Serine/threonine phosphorylation in osimertinib-resistant AZR3 versus parental H1975 human lung adenocarcinoma cells during osimertinib exposure

H1975 is an EGFR-mutant human lung adenocarcinoma cell line that responds to the third-generation EGFR inhibitor osimertinib. Osimertinib binds irreversibly to EGFR and is active against the T790M gatekeeper form. AZR3 is a derivative line that acquired resistance to osimertinib and was kept in the drug until three days before the experiment. Both the resistant and the parental cells were given 50 nM osimertinib for one hour, and phosphopeptides enriched on titanium dioxide were compared by SILAC.

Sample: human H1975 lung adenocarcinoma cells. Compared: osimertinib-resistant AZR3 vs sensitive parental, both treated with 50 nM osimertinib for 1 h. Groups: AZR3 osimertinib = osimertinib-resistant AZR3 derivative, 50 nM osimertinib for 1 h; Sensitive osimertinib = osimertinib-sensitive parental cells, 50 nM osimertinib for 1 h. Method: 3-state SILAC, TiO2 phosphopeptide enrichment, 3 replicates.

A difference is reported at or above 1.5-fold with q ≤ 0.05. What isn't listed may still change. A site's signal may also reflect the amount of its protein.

Of 496 phosphorylation sites compared, 35 were higher and 43 lower in “AZR3 osimertinib” than in “Sensitive osimertinib”.

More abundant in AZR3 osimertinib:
gene	site	accession	description	factor	replicates_agreeing
EVA1A	S114	Q9H8M9	Protein eva-1 homolog A	5.3-fold	2/2
NDRG1	T328	Q92597	Protein NDRG1	4.1-fold	2/2
NDRG1	S330	Q92597	Protein NDRG1	2.8-fold	2/2
MYH10	S1956	P35580	Myosin-10	2.8-fold	2/2
VCL	S721	P18206	Vinculin	2.6-fold	2/2
TAGLN2	S163	P37802	Transgelin-2	2.6-fold	2/2
PPP1R12A	S445	O14974	Protein phosphatase 1 regulatory subunit 12A	2.4-fold	2/2
NDRG1	S336	Q92597	Protein NDRG1	2.4-fold	2/2
MKI67	S584	P46013	Proliferation marker protein Ki-67	2.4-fold	2/2
SEMA4B	S830	Q9NPR2	Semaphorin-4B	2.3-fold	2/2
TPI1	S21	P60174	Triosephosphate isomerase	2.1-fold	2/2
PDCD5	S119	O14737	Programmed cell death protein 5	2.1-fold	2/2
RFFL	S240	Q8WZ73	E3 ubiquitin-protein ligase rififylin	2.1-fold	2/2
MTFR1L	S238	Q9H019	Mitochondrial fission regulator 1-like	2-fold	2/2
NEXN	S80	Q0ZGT2	Nexilin	2-fold	2/2
AHNAK	S5763	Q09666	Neuroblast differentiation-associated protein AHNAK	2-fold	2/2
FLNB	S2478	O75369	Filamin-B	1.9-fold	2/2
CFL2	S3	Q9Y281	Cofilin-2	1.9-fold	2/2
NEXN	S365	Q0ZGT2	Nexilin	1.9-fold	2/2
ZYX	S143	Q15942	Zyxin	1.8-fold	2/2
MCRS1	S282	Q96EZ8	Microspherule protein 1	1.8-fold	2/2
CDK1/CDK3/CDK2	T14	P06493	Cyclin-dependent kinase 1	1.8-fold	2/2
MARCKS	S167	P29966	Myristoylated alanine-rich C-kinase substrate	1.8-fold	2/2
SAFB	S604	Q15424	Scaffold attachment factor B1	1.8-fold	2/2
VIM	S73	P08670	Vimentin	1.8-fold	2/2
NDRG1	S2	Q92597	Protein NDRG1	1.8-fold	2/2
CHCHD3	S50	Q9NX63	MICOS complex subunit MIC19	1.8-fold	2/2
NFATC2IP	S369	Q8NCF5	NFATC2-interacting protein	1.8-fold	2/2
GOLGA4	S71	Q13439	Golgin subfamily A member 4	1.7-fold	3/3
NPM1	S70	P06748	Nucleophosmin	1.7-fold	2/2
FRMD6	S544	Q96NE9	FERM domain-containing protein 6	1.7-fold	2/2
PALM2AKAP2	S951	Q9Y2D5	PALM2-AKAP2 fusion protein	1.7-fold	2/2
TJP2	S1159	Q9UDY2	Tight junction protein 2	1.6-fold	2/2
CFL1	S3	P23528	Cofilin-1	1.6-fold	3/3
MYL12A/MYL12B/MYL9	T18	P19105	Myosin regulatory light chain 12A	1.5-fold	3/3

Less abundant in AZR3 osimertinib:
gene	site	accession	name	factor	replicates_agreeing
NIBAN2	S665	Q96TA1	Protein Niban 2	3.7-fold	2/2
PAXX	S152	Q9BUH6	Protein PAXX	3.7-fold	2/2
NSFL1C	S140	Q9UNZ2	NSFL1 cofactor p47	3.3-fold	2/2
ABI1	S183	Q8IZP0	Abl interactor 1	3-fold	2/2
ACSS2	S30	Q9NR19	Acetyl-coenzyme A synthetase, cytoplasmic	2.9-fold	2/2
CHLSN	S175	Q9BRJ6	Protein cholesin	2.5-fold	2/2
FOSL2	S200	P15408	Fos-related antigen 2	2.5-fold	2/2
SEC61B	S17	P60468	Protein transport protein Sec61 subunit beta	2.4-fold	2/2
IFI16	S153	Q16666	Gamma-interferon-inducible protein 16	2.4-fold	2/2
MAP4	S280	P27816	Microtubule-associated protein 4	2.4-fold	2/2
CARHSP1	S41	Q9Y2V2	Calcium-regulated heat-stable protein 1	2.2-fold	2/2
CAP1	S308	Q01518	Adenylyl cyclase-associated protein 1	2.2-fold	2/2
NFIX	S280	Q14938	Nuclear factor 1 X-type	2.1-fold	2/2
HDAC1	S393	Q13547	Histone deacetylase 1	2.1-fold	2/2
PCYT1A	S347	P49585	Choline-phosphate cytidylyltransferase A	2.1-fold	2/2
SRRM2	S1014	Q9UQ35	Serine/arginine repetitive matrix protein 2	2.1-fold	2/2
CAP1	S310	Q01518	Adenylyl cyclase-associated protein 1	2.1-fold	2/2
SPAG9	S203	O60271	C-Jun-amino-terminal kinase-interacting protein 4	2-fold	2/2
RALY	S135	Q9UKM9	RNA-binding protein Raly	2-fold	2/2
SRRM2	T1003	Q9UQ35	Serine/arginine repetitive matrix protein 2	2-fold	2/2
RTN4	S15	Q9NQC3	Reticulon-4	2-fold	2/2
DDX24	S82	Q9GZR7	ATP-dependent RNA helicase DDX24	2-fold	2/2
SRRM1	S260	Q8IYB3	Serine/arginine repetitive matrix protein 1	2-fold	2/2
SYNPO	S833	Q8N3V7	Synaptopodin	2-fold	2/2
HDLBP	S31	Q00341	Vigilin	1.9-fold	2/2
NUMA1	S1757	Q14980	Nuclear mitotic apparatus protein 1	1.9-fold	2/2
TRIP10	S299	Q15642	Cdc42-interacting protein 4	1.9-fold	2/2
PAK2	S2	Q13177	Serine/threonine-protein kinase PAK 2	1.9-fold	2/2
STMN1	S38	P16949	Stathmin	1.9-fold	2/2
TPD52L2	S166	O43399	Tumor protein D54	1.9-fold	2/2
FOXK1	S416 and/or S420	P85037	Forkhead box protein K1	1.9-fold	2/2
PEA15	S116	Q15121	Astrocytic phosphoprotein PEA-15	1.8-fold	2/2
NFIC	S339	P08651	Nuclear factor 1 C-type	1.8-fold	2/2
CANX	S554	P27824	Calnexin	1.8-fold	2/2
MCM2	S27	P49736	DNA replication licensing factor MCM2	1.8-fold	2/2
PRRC2A	S1219	P48634	Protein PRRC2A	1.8-fold	3/3
DNMT1	S714	P26358	DNA (cytosine-5)-methyltransferase 1	1.8-fold	2/2
CARHSP1	S30 and/or S32	Q9Y2V2	Calcium-regulated heat-stable protein 1	1.8-fold	2/2
CTNND1	S230	O60716	Catenin delta-1	1.8-fold	2/2
RRAS2	S186	P62070	Ras-related protein R-Ras2	1.8-fold	2/2
NDRG3	S331	Q9UGV2	Protein NDRG3	1.7-fold	2/2
KHSRP	S181	Q92945	Far upstream element-binding protein 2	1.7-fold	2/2
PAK2	S141	Q13177	Serine/threonine-protein kinase PAK 2	1.5-fold	3/3

NDRG1 is higher at several sites, including T328 and S330, which are commonly attributed to SGK-family kinases. Many of the raised sites sit on cytoskeletal and adhesion proteins such as vimentin, vinculin, zyxin, myosin-10 and filamin-B, which fits the mesenchymal-like state reported for these resistant cells. The resistant line is a separately derived population, so some differences may reflect its history rather than resistance itself.